Title: Ro60 (RNA-binding protein RO60) in Rattus norvegicus

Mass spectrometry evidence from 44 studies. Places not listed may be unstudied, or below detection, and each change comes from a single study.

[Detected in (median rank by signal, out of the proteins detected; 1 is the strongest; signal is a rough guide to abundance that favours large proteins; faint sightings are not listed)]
- NR8383 cells [#450 of 6000 (1 study)]
- INS-1 cells [#1000 of 5000 (1 study)]
- cortical neurons [#1000 of 4700 (1 study)]
- neurointermediate lobe of pituitary [#1500 of 7000 (1 study)]
- cultured neuronal cells [#1600 of 6300 (1 study)]
- INS-1E cells [#1700 of 6300 (2 studies, 1200 to 2300)]
- cerebellum molecular layer [#1600 of 5100 (1 study)]
- RCS cells [#1300 of 3400 (1 study)]
- primitive heart tube [#2000 of 7100 (1 study)]
- PC12 cells [#1600 of 3700 (2 studies, 1100 to 2000)]
- cerebellar white matter [#1800 of 4900 (1 study)]
- medial prefrontal cortex [#1800 of 4500 (1 study)]
- prostate [#1700 of 3900 (1 study)]
- cardiac fibroblasts [#1500 of 2800 (1 study)]
- astrocytes [#1800 of 3700 (1 study)]
- frontal cortex [#2200 of 5800 (2 studies, 2100 to 2400)]
- bone marrow mesenchymal stromal cells [#2500 of 7300 (1 study)]
- nucleus accumbens [#2300 of 5900 (2 studies, 1200 to 3300)]
- spinal cord [#2400 of 6700 (2 studies, 1800 to 3100)]
- lung [#2600 of 7600 (2 studies, 2100 to 3100)]
- cochlea [#1400 of 2000 (1 study)]
- ovary [#1600 of 2300 (1 study)]
- heart primordium [#2800 of 7200 (1 study)]
- cardiomyocytes [#2000 of 3500 (2 studies, 1200 to 2700)]
- hippocampus [#2800 of 6800 (4 studies, 2400 to 3700)]
- medial amygdala [#2300 of 4500 (1 study)]
- heart left ventricle [#2200 of 3600 (2 studies, 2000 to 2500)]
- kidney tubules [#3000 of 5900 (1 study)]
- kidney [#3400 of 7600 (2 studies, 2700 to 4000)]
- heart [#2600 of 4300 (6 studies, 1300 to 3000)]
- trigeminal ganglion [#3300 of 4800 (1 study)]
- glomerulus [#4200 of 6200 (1 study)]

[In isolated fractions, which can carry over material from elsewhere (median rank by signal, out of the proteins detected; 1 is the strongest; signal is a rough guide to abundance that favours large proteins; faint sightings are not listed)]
- INS-1E cells, cytoplasm [#1400 of 6800 (1 study)]

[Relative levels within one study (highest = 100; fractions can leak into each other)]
- fractions of INS-1E cells: cytoplasm 100, whole 47, membranes 15, nucleus 12

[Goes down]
- angiotumoroid (tumor cells plus microvascular fragments) vs tumor cell spheroid, in angiotumoroids of primary rat breast tumor cells co-cultured with adipose-derived microvascular fragments in low-attachment culture vs spheroids of primary rat breast tumor cells grown in low-attachment culture: 1.8× (n=4)
- angiotumoroid (tumor cells plus microvascular fragments) vs microvascular fragment spheroid, in angiotumoroids of primary rat breast tumor cells co-cultured with adipose-derived microvascular fragments in low-attachment culture vs spheroids of rat adipose-derived microvascular fragments grown in low-attachment culture: 1.5× (n=4)

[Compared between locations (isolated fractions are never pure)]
- cardiac fibroblasts vs cardiomyocytes, in Rattus norvegicus: 1.6× lower (n=3)
- cytoplasm vs total lysate, in Rattus norvegicus INS-1E cells: 1.6× higher (n=3)
- membrane fraction vs total lysate, in Rattus norvegicus INS-1E cells: 3.8× lower (n=3)
- nucleus vs total lysate, in Rattus norvegicus INS-1E cells: 4× lower (n=3)
- tubules vs glomeruli, after ex vivo perifusion, in Rattus norvegicus: 3× higher (n=3)